== ADH5 (Adh5p), Candida albicans [A0A1D8PS45] ==

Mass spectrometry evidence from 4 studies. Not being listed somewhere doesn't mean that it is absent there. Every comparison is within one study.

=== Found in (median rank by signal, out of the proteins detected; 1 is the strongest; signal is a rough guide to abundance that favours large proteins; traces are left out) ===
- cultured cells [no. 490 of 3800 (2 studies, 320 to 660)]
- bone marrow-derived macrophages (Mus musculus with Candida albicans) [no. 2500 of 9300 (1 study)]

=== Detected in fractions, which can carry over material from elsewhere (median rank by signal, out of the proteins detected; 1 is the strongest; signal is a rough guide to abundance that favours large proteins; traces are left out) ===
- cultured cells, mitochondria [no. 200 of 2000 (1 study)]